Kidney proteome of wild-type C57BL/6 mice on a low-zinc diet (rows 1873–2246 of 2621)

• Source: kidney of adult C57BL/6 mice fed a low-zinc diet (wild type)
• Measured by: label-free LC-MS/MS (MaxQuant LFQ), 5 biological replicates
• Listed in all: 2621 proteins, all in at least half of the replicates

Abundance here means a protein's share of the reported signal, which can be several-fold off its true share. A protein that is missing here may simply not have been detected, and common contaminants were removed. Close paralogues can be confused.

symbol,protein name,amount (ppm),found in
Atpaf2,ATP synthase mitochondrial F1 complex assembly factor 2,25,5/5
Lipa,Lysosomal acid lipase/cholesteryl ester hydrolase,25,5/5
Mrps2,Small ribosomal subunit protein uS2m,25,5/5
Bud31,Protein BUD31 homolog,25,5/5
Psmc4,26S proteasome regulatory subunit 6B,25,5/5
Coa3,"Cytochrome c oxidase assembly factor 3 homolog, mitochondrial",25,4/5
Gcn1,Stalled ribosome sensor GCN1,25,5/5
Slc5a6,Sodium-dependent multivitamin transporter,25,5/5
Ggt5,Glutathione hydrolase 5 proenzyme,25,5/5
Cfh,Complement factor H,25,5/5
Psmc1,26S proteasome regulatory subunit 4,25,5/5
Nid1,Nidogen-1,25,5/5
Tefm,"Transcription elongation factor, mitochondrial",25,5/5
Mcat,"Malonyl-CoA-acyl carrier protein transacylase, mitochondrial",25,5/5
H2-K1,"H-2 class I histocompatibility antigen, K-B alpha chain",25,5/5
Ctbp1,C-terminal-binding protein 1,25,5/5
Lsm4,U6 snRNA-associated Sm-like protein LSm4,25,5/5
Thbs1,Thrombospondin-1,25,5/5
Ddx50,ATP-dependent RNA helicase DDX50,25,5/5
Smchd1,Structural maintenance of chromosomes flexible hinge domain-containing protein 1,25,5/5
Sp100,Nuclear autoantigen Sp-100,25,5/5
Ndufaf7,"Protein arginine methyltransferase NDUFAF7, mitochondrial",24,5/5
Psmc2,26S proteasome regulatory subunit 7,24,5/5
Tmlhe,"Trimethyllysine dioxygenase, mitochondrial",24,5/5
Mrps9,Small ribosomal subunit protein uS9m,24,5/5
Adpgk,ADP-dependent glucokinase,24,5/5
Tmem65,Transmembrane protein 65,24,4/5
Farsa,Phenylalanine--tRNA ligase alpha subunit,24,5/5
Rsl1d1,Ribosomal L1 domain-containing protein 1,24,5/5
Stag2,Cohesin subunit SA-2,24,5/5
Tmem9b,Transmembrane protein 9B,24,5/5
Rpl29,Large ribosomal subunit protein eL29,24,5/5
Prkab1,5'-AMP-activated protein kinase subunit beta-1,24,4/5
Aup1,Lipid droplet-regulating VLDL assembly factor AUP1,24,4/5
Mrpl15,Large ribosomal subunit protein uL15m,24,5/5
Eif4h,Eukaryotic translation initiation factor 4H,24,5/5
Ndrg2,Protein NDRG2,24,5/5
Supt6h,Transcription elongation factor SPT6,24,5/5
mt-Nd2,NADH-ubiquinone oxidoreductase chain 2,24,5/5
Rusf1,RUS family member 1,24,5/5
Iba57,"Iron-sulfur cluster assembly factor IBA57, mitochondrial",24,5/5
Hmgb2,High mobility group protein B2,24,4/5
Ide,Insulin-degrading enzyme,24,5/5
Spg7,Mitochondrial inner membrane m-AAA protease component paraplegin,24,4/5
Lemd3,Inner nuclear membrane protein Man1,24,5/5
Acot1,Acyl-coenzyme A thioesterase 1,24,5/5
Pdk3,"[Pyruvate dehydrogenase (acetyl-transferring)] kinase isozyme 3, mitochondrial",24,5/5
Blvra,Biliverdin reductase A,23,4/5
Psmd2,26S proteasome non-ATPase regulatory subunit 2,23,5/5
Ap1m2,AP-1 complex subunit mu-2,23,5/5
Api5,Apoptosis inhibitor 5,23,5/5
Itgb5,Integrin beta-5,23,4/5
Tnpo3,Transportin-3,23,5/5
Psmc5,26S proteasome regulatory subunit 8,23,5/5
Tfcp2l1,Transcription factor CP2-like protein 1,23,5/5
Gtf3c1,General transcription factor 3C polypeptide 1,23,5/5
Dmd,Dystrophin,23,5/5
Clrn3,Clarin-3,23,4/5
Mindy1,Ubiquitin carboxyl-terminal hydrolase MINDY-1,23,5/5
Adcy6,Adenylate cyclase type 6,23,5/5
Mvp,Major vault protein,23,5/5
Mrpl49,Large ribosomal subunit protein mL49,23,5/5
Mrpl40,Large ribosomal subunit protein mL40,23,4/5
Efnb1,Ephrin-B1,23,4/5
Ndufaf1,"Complex I intermediate-associated protein 30, mitochondrial",23,5/5
Prom2,Prominin-2,23,5/5
Eif3l,Eukaryotic translation initiation factor 3 subunit L,23,5/5
Mrpl50,Large ribosomal subunit protein mL50,23,5/5
Usp5,Ubiquitin carboxyl-terminal hydrolase 5,23,5/5
Psmb2,Proteasome subunit beta type-2,23,4/5
Naga,Alpha-N-acetylgalactosaminidase,22,5/5
Card19,Caspase recruitment domain-containing protein 19,22,5/5
Prpf38a,Pre-mRNA-splicing factor 38A,22,5/5
Isoc1,Isochorismatase domain-containing protein 1,22,5/5
Ddx18,ATP-dependent RNA helicase DDX18,22,5/5
Pf4,Platelet factor 4,22,5/5
Dhrs7,Dehydrogenase/reductase SDR family member 7,22,4/5
Tuba1c/Tuba8,Tubulin alpha-1C chain,22,5/5
Sirt3,NAD-dependent protein deacetylase sirtuin-3,22,5/5
Gcnt1,"Beta-1,3-galactosyl-O-glycosyl-glycoprotein beta-1,6-N-acetylglucosaminyltransferase",22,5/5
Isoc2b,Isochorismatase domain-containing protein 2B,22,5/5
Pcbd2,Pterin-4-alpha-carbinolamine dehydratase 2,22,5/5
Sccpdh,Saccharopine dehydrogenase-like oxidoreductase,22,4/5
Eif3m,Eukaryotic translation initiation factor 3 subunit M,22,5/5
Slc11a2,Natural resistance-associated macrophage protein 2,22,4/5
Rnps1,RNA-binding protein with serine-rich domain 1,22,5/5
Them4,Acyl-coenzyme A thioesterase THEM4,22,5/5
Akr1c14,3-alpha-hydroxysteroid dehydrogenase type 1,22,4/5
Eif3d,Eukaryotic translation initiation factor 3 subunit D,22,5/5
Inpp5a,Inositol polyphosphate-5-phosphatase A,22,5/5
Misp3,MISP family member 3,22,5/5
Lrrc8d,Volume-regulated anion channel subunit LRRC8D,22,5/5
Slc25a16,Solute carrier family 25 member 16,21,5/5
Caprin1,Caprin-1,21,5/5
Nup58,Nucleoporin p58/p45,21,5/5
Sec23b,Protein transport protein Sec23B,21,5/5
Slc15a2,Solute carrier family 15 member 2,21,5/5
Ctnnbl1,Beta-catenin-like protein 1,21,5/5
Prkaa2,5'-AMP-activated protein kinase catalytic subunit alpha-2,21,5/5
Capn1,Calpain-1 catalytic subunit,21,4/5
Skp1,S-phase kinase-associated protein 1,21,4/5
Lsm3,U6 snRNA-associated Sm-like protein LSm3,21,4/5
Psmc3,26S proteasome regulatory subunit 6A,21,5/5
S100g,Protein S100-G,21,4/5
Wdr18,WD repeat-containing protein 18,21,5/5
Gfer,FAD-linked sulfhydryl oxidase ALR,21,4/5
Tmem30a,Cell cycle control protein 50A,21,5/5
Mrpl53,Large ribosomal subunit protein mL53,21,4/5
Rtn4,Reticulon-4,21,4/5
Flii,Protein flightless-1 homolog,21,5/5
Ahcyl1,S-adenosylhomocysteine hydrolase-like protein 1,21,4/5
Esam,Endothelial cell-selective adhesion molecule,21,5/5
Nectin3,Nectin-3,21,3/5
Scamp2,Secretory carrier-associated membrane protein 2,21,4/5
Cldn8,Claudin-8,21,5/5
Csnk1g3/Csnk1g2,Casein kinase I isoform gamma-3,21,5/5
Klk1,Kallikrein-1,21,4/5
Mad1l1,Mitotic spindle assembly checkpoint protein MAD1,21,4/5
Arcn1,Coatomer subunit delta,21,5/5
Slc35f2,Solute carrier family 35 member F2,21,4/5
Mal2,Protein MAL2,21,3/5
Rer1,Protein RER1,21,4/5
Ptgr2,Prostaglandin reductase 2,21,4/5
Tinag,Tubulointerstitial nephritis antigen-like,21,4/5
Entpd1,Ectonucleoside triphosphate diphosphohydrolase 1,21,5/5
Atp6v1c2,V-type proton ATPase subunit C 2,20,5/5
Mrpl44,Large ribosomal subunit protein mL44,20,5/5
Lrba,Lipopolysaccharide-responsive and beige-like anchor protein,20,5/5
Cux1,Homeobox protein cut-like 1,20,5/5
Tpm2,Tropomyosin beta chain,20,5/5
Vwa5a,von Willebrand factor A domain-containing protein 5A,20,5/5
Rbp4,Retinol-binding protein 4,20,5/5
Hrg,Histidine-rich glycoprotein,20,5/5
Dmxl1,DmX-like protein 1,20,5/5
Pfkl,"ATP-dependent 6-phosphofructokinase, liver type",20,5/5
Pex5,Peroxisomal targeting signal 1 receptor,20,5/5
Exosc7,Exosome complex exonuclease RRP42,20,4/5
Anp32a,Acidic leucine-rich nuclear phosphoprotein 32 family member A,20,5/5
Epb41l2,Band 4.1-like protein 2,20,5/5
Fxr1,RNA-binding protein FXR1,20,5/5
Ptprd,Receptor-type tyrosine-protein phosphatase delta,20,5/5
Q8VE95,UPF0598 protein C8orf82 homolog,20,5/5
Lamb1,Laminin subunit beta-1,20,5/5
Ufsp2,Ufm1-specific protease 2,20,5/5
Atp6v1g3,V-type proton ATPase subunit G 3,20,4/5
Smarcb1,SWI/SNF-related matrix-associated actin-dependent regulator of chromatin subfamily B member 1,20,5/5
Akap8,A-kinase anchor protein 8,20,4/5
Hsdl1,Inactive hydroxysteroid dehydrogenase-like protein 1,20,5/5
Pik3c2a,Phosphatidylinositol 4-phosphate 3-kinase C2 domain-containing subunit alpha,20,5/5
Lonp2,"Lon protease homolog 2, peroxisomal",20,5/5
Emc4,ER membrane protein complex subunit 4,20,5/5
Fyttd1,UAP56-interacting factor,20,5/5
Vtn,Vitronectin,20,5/5
Dsp,Desmoplakin,20,5/5
Tollip,Toll-interacting protein,20,5/5
Mrpl17,Large ribosomal subunit protein bL17m,20,4/5
Eny2,Transcription and mRNA export factor ENY2,20,4/5
Txnl1,Thioredoxin-like protein 1,20,5/5
Myo7a,Unconventional myosin-VIIa,19,5/5
Gnpda1,Glucosamine-6-phosphate deaminase 1,19,4/5
Mrpl23,Large ribosomal subunit protein uL23m,19,4/5
Psmd11,26S proteasome non-ATPase regulatory subunit 11,19,5/5
Cisd3,"CDGSH iron-sulfur domain-containing protein 3, mitochondrial",19,4/5
Trabd,TraB domain-containing protein,19,5/5
Ap1s1,AP-1 complex subunit sigma-1A,19,4/5
Mrpl21,Large ribosomal subunit protein bL21m,19,4/5
Ppig,Peptidyl-prolyl cis-trans isomerase G,19,5/5
Kars1,Lysine--tRNA ligase,19,5/5
Ndufab1,"Acyl carrier protein, mitochondrial",19,5/5
Kcnj10,ATP-sensitive inward rectifier potassium channel 10,19,4/5
Mrpl2,Large ribosomal subunit protein uL2m,19,3/5
Strap,Serine-threonine kinase receptor-associated protein,19,5/5
Sars1,"Serine--tRNA ligase, cytoplasmic",19,5/5
Icam2,Intercellular adhesion molecule 2,19,5/5
Psmb4,Proteasome subunit beta type-4,19,4/5
Slc12a2,Solute carrier family 12 member 2,19,5/5
Nt5e,5'-nucleotidase,19,5/5
Eif3g,Eukaryotic translation initiation factor 3 subunit G,19,5/5
Tom1l2,TOM1-like protein 2,19,5/5
Gramd1b,Protein Aster-B,19,5/5
Acbd5,Acyl-CoA-binding domain-containing protein 5,19,5/5
Gde1,Glycerophosphodiester phosphodiesterase 1,19,5/5
Atl2,Atlastin-2,19,5/5
Rpl19,Large ribosomal subunit protein eL19,19,5/5
Ptpro,Receptor-type tyrosine-protein phosphatase O,19,4/5
Lipe,Hormone-sensitive lipase,19,4/5
P3h2,Prolyl 3-hydroxylase 2,19,4/5
Nap1l4,Nucleosome assembly protein 1-like 4,19,5/5
Fcgrt,IgG receptor FcRn large subunit p51,19,5/5
Dctn2,Dynactin subunit 2,19,5/5
Mrpl24,Large ribosomal subunit protein uL24m,19,4/5
Aspa,Aspartoacylase,18,5/5
Ube2i,SUMO-conjugating enzyme UBC9,18,4/5
Lmf2,Lipase maturation factor 2,18,5/5
Magi2,"Membrane-associated guanylate kinase, WW and PDZ domain-containing protein 2",18,5/5
Tmem143,Transmembrane protein 143,18,4/5
Supt5h,Transcription elongation factor SPT5,18,4/5
Elob,Elongin-B,18,5/5
Cd200,OX-2 membrane glycoprotein,18,4/5
Retn,Resistin,18,3/5
Mrps17,Small ribosomal subunit protein uS17m,18,5/5
Atp11c,Phospholipid-transporting ATPase 11C,18,4/5
Lims1,LIM and senescent cell antigen-like-containing domain protein 1,18,4/5
Ddx41,Probable ATP-dependent RNA helicase DDX41,18,4/5
Myo19,Unconventional myosin-XIX,18,5/5
Slc22a5,Organic cation/carnitine transporter 2,18,5/5
Btd,Biotinidase,18,5/5
Lsm7,U6 snRNA-associated Sm-like protein LSm7,18,5/5
Psmd13,26S proteasome non-ATPase regulatory subunit 13,18,5/5
Akr1c18,Aldo-keto reductase family 1 member C18,18,4/5
Lum,Lumican,18,5/5
Fxn,"Frataxin, mitochondrial",18,4/5
Slc13a2,Solute carrier family 13 member 2,18,4/5
Nipsnap3b,Protein NipSnap homolog 3B,18,5/5
Slc6a8,Sodium- and chloride-dependent creatine transporter 1,18,5/5
Pklr,Pyruvate kinase PKLR,18,4/5
Ablim1,Actin-binding LIM protein 1,18,4/5
Phf2,Lysine-specific demethylase PHF2,18,5/5
Exosc10,Exosome complex component 10,18,4/5
Atp5mc1/Atp5mc3/Atp5mc2,"ATP synthase F(0) complex subunit C1, mitochondrial",18,5/5
Met,Hepatocyte growth factor receptor,18,5/5
Tfrc,Transferrin receptor protein 1,18,5/5
Ap3d1,AP-3 complex subunit delta-1,18,5/5
Twf1,Twinfilin-1,18,5/5
Degs1,Sphingolipid delta(4)-desaturase DES1,18,4/5
Mug1,Murinoglobulin-1,17,4/5
Palm,Paralemmin-1,17,4/5
Pum3,Pumilio homolog 3,17,4/5
Eif3f,Eukaryotic translation initiation factor 3 subunit F,17,5/5
Irf2bpl,Probable E3 ubiquitin-protein ligase IRF2BPL,17,3/5
Qars1,Glutamine--tRNA ligase,17,5/5
Csrp2,Cysteine and glycine-rich protein 2,17,5/5
Rab22a,Ras-related protein Rab-22A,17,4/5
Abi1,Abl interactor 1,17,4/5
Supv3l1,"ATP-dependent RNA helicase SUPV3L1, mitochondrial",17,5/5
Acsl4,Long-chain-fatty-acid--CoA ligase 4,17,4/5
Psmd5,26S proteasome non-ATPase regulatory subunit 5,17,4/5
Mapk1,Mitogen-activated protein kinase 1,17,5/5
Higd2a,HIG1 domain family member 2A,17,4/5
Me2,"NAD-dependent malic enzyme, mitochondrial",17,5/5
Dek,Protein DEK,17,4/5
Micos10,MICOS complex subunit Mic10,17,5/5
Bpgm,Bisphosphoglycerate mutase,17,5/5
Lnpep,Leucyl-cystinyl aminopeptidase,17,5/5
Mcm3ap,Germinal-center associated nuclear protein,17,3/5
Mrpl19,Large ribosomal subunit protein bL19m,17,5/5
Eif3i,Eukaryotic translation initiation factor 3 subunit I,17,5/5
Capn2,Calpain-2 catalytic subunit,17,5/5
Acot3,Acyl-coenzyme A thioesterase 3,17,4/5
Cltb,Clathrin light chain B,17,5/5
Abhd3,Phospholipase ABHD3,17,3/5
Fubp1,Far upstream element-binding protein 1,17,5/5
Selenof,Selenoprotein F,17,3/5
Myo1b,Unconventional myosin-Ib,17,4/5
Pnpla8,Calcium-independent phospholipase A2-gamma,17,5/5
Pnn,Pinin,17,4/5
Rp2,Protein XRP2,17,4/5
Kcnj16,Inward rectifier potassium channel 16,17,4/5
Tspan14,Tetraspanin-14,17,5/5
Ywhag,14-3-3 protein gamma,17,5/5
Nt5c2,Cytosolic purine 5'-nucleotidase,17,4/5
Ints2,Integrator complex subunit 2,17,5/5
Surf1,Surfeit locus protein 1,16,5/5
Srp54,Signal recognition particle subunit SRP54,16,4/5
Pigt,GPI-anchor transamidase component PIGT,16,5/5
Cav2,Caveolin-2,16,3/5
Lemd2,LEM domain-containing protein 2,16,5/5
Anxa9,Annexin A9,16,4/5
Myl9,Myosin regulatory light polypeptide 9,16,5/5
Arl1,ADP-ribosylation factor-like protein 1,16,4/5
Osbp,Oxysterol-binding protein 1,16,5/5
Scaf4,SR-related and CTD-associated factor 4,16,5/5
Zc3h11a,Zinc finger CCCH domain-containing protein 11A,16,3/5
Abcf1,ATP-binding cassette sub-family F member 1,16,4/5
Kirrel1,Kin of IRRE-like protein 1,16,4/5
Psmd14,26S proteasome non-ATPase regulatory subunit 14,16,5/5
Skic8,Superkiller complex protein 8,16,5/5
Snx18,Sorting nexin-18,16,5/5
Hdgf,Hepatoma-derived growth factor,16,4/5
Las1l,Ribosomal biogenesis protein LAS1L,16,4/5
Arl15,ADP-ribosylation factor-like protein 15,16,5/5
Lmf1,Lipase maturation factor 1,16,5/5
Ylpm1,YLP motif-containing protein 1,16,5/5
Rpl26,Large ribosomal subunit protein uL24,16,5/5
Ddc,Aromatic-L-amino-acid decarboxylase,16,4/5
Drg1,Developmentally-regulated GTP-binding protein 1,16,5/5
Cox20,"Cytochrome c oxidase assembly protein COX20, mitochondrial",16,3/5
Spryd4,SPRY domain-containing protein 4,16,3/5
Dock8,Dedicator of cytokinesis protein 8,16,5/5
Vrk1,Serine/threonine-protein kinase VRK1,16,4/5
Ppp1r10,Serine/threonine-protein phosphatase 1 regulatory subunit 10,16,5/5
Mfn1,Mitofusin-1,16,5/5
Esrra,Steroid hormone receptor ERR1,16,5/5
Adgrg1,Adhesion G-protein coupled receptor G1,16,4/5
Npl,N-acetylneuraminate lyase,16,5/5
Dag1,Dystroglycan 1,16,3/5
Rab4a,Ras-related protein Rab-4A,15,5/5
Septin9,Septin-9,15,5/5
Mrps24,Small ribosomal subunit protein uS3m,15,4/5
Stim1,Stromal interaction molecule 1,15,5/5
Tmem209,Transmembrane protein 209,15,5/5
Mesd,LRP chaperone MESD,15,4/5
Eif3e,Eukaryotic translation initiation factor 3 subunit E,15,5/5
Osbpl3,Oxysterol-binding protein-related protein 3,15,5/5
Dnajc9,DnaJ homolog subfamily C member 9,15,4/5
Actr1a,Alpha-centractin,15,5/5
Sar1a,Small COPII coat GTPase SAR1A,15,4/5
Coro1b,Coronin-1B,15,5/5
Uap1l1,UDP-N-acetylhexosamine pyrophosphorylase-like protein 1,15,5/5
Ca1,Carbonic anhydrase 1,15,3/5
Psmd12,26S proteasome non-ATPase regulatory subunit 12,15,4/5
Cdh6,Cadherin-6,15,5/5
Nop2,28S rRNA (cytosine-C(5))-methyltransferase,15,5/5
Gosr2,Golgi SNAP receptor complex member 2,15,5/5
Smpdl3a,Cyclic GMP-AMP phosphodiesterase SMPDL3A,15,4/5
Sco2,"Protein SCO2 homolog, mitochondrial",15,3/5
Uaca,Uveal autoantigen with coiled-coil domains and ankyrin repeats,15,4/5
2310061I04Rik,RIKEN cDNA 2310061I04 gene,15,4/5
Ints7,Integrator complex subunit 7,15,5/5
Eloc,Elongin-C,15,5/5
Tm9sf4,Transmembrane 9 superfamily member 4,15,4/5
Fggy,FGGY carbohydrate kinase domain-containing protein,15,5/5
Tha1,L-threonine aldolase,15,4/5
Nmnat3,Nicotinamide/nicotinic acid mononucleotide adenylyltransferase 3,15,3/5
Lrrc19,Leucine-rich repeat-containing protein 19,15,4/5
Dbnl,Drebrin-like protein,15,5/5
Ints4,Integrator complex subunit 4,15,5/5
Galc,Galactocerebrosidase,15,4/5
Kdsr,3-ketodihydrosphingosine reductase,14,5/5
Agpat1,1-acyl-sn-glycerol-3-phosphate acyltransferase alpha,14,4/5
Ghdc,GH3 domain-containing protein,14,5/5
Tex10,Testis-expressed protein 10,14,5/5
Cd38,ADP-ribosyl cyclase/cyclic ADP-ribose hydrolase 1,14,4/5
Mat2a,S-adenosylmethionine synthase isoform type-2,14,5/5
Rbm17,Splicing factor 45,14,3/5
Lyn,Tyrosine-protein kinase Lyn,14,5/5
Capns1,Calpain small subunit 1,14,5/5
Hscb,Iron-sulfur cluster co-chaperone protein HscB,14,4/5
Ppih,Peptidyl-prolyl cis-trans isomerase H,14,4/5
Idi1,Isopentenyl-diphosphate Delta-isomerase 1,14,5/5
Wdr82,WD repeat-containing protein 82,14,5/5
Rbpms2,RNA-binding protein with multiple splicing 2,14,3/5
Lta4h,Leukotriene A-4 hydrolase,14,3/5
Sft2d2,Vesicle transport protein SFT2B,14,4/5
Ero1a,ERO1-like protein alpha,14,5/5
Srp72,Signal recognition particle subunit SRP72,14,5/5
Lsm6,U6 snRNA-associated Sm-like protein LSm6,14,3/5
Plxdc2,Plexin domain-containing protein 2,14,4/5
Cpq,Carboxypeptidase Q,14,4/5
Srpra,Signal recognition particle receptor subunit alpha,14,4/5
Ppa1,Inorganic pyrophosphatase,14,5/5
Anxa13,Annexin A13,14,4/5
Ccnk,Cyclin-K,14,5/5
Hars2,"Histidine--tRNA ligase, mitochondrial",14,4/5
Dhrs3,Short-chain dehydrogenase/reductase 3,14,4/5
Serpina1b/Serpina1e,Alpha-1-antitrypsin 1-2,14,3/5
Tcn2,Transcobalamin-2,14,4/5
Rps27l,Small ribosomal subunit protein eS27-like,14,4/5
Ranbp1,Ran-specific GTPase-activating protein,14,5/5
Chil3,Chitinase-like protein 3,14,4/5
Zmynd8,"Zinc finger, MYND-type containing 8",14,4/5
Kpna1,Importin subunit alpha-5,14,4/5
Ring1,E3 ubiquitin-protein ligase RING1,14,4/5
Cdc37,Hsp90 co-chaperone Cdc37,14,5/5
Galnt11,Polypeptide N-acetylgalactosaminyltransferase 11,14,5/5
Slc6a6,Sodium- and chloride-dependent taurine transporter,14,4/5
Sorbs3,Vinexin,14,4/5
Aimp1,Aminoacyl tRNA synthase complex-interacting multifunctional protein 1,14,5/5
Ube2d2/Ube2d3/Ube2d2b,Ubiquitin-conjugating enzyme E2 D2,14,4/5
Pycr3,Pyrroline-5-carboxylate reductase 3,14,4/5
Exosc4,Exosome complex component RRP41,14,5/5
Rprd2,Regulation of nuclear pre-mRNA domain-containing protein 2,13,5/5
Ctsf,Cathepsin F,13,3/5
Nucb2,Nucleobindin-2,13,5/5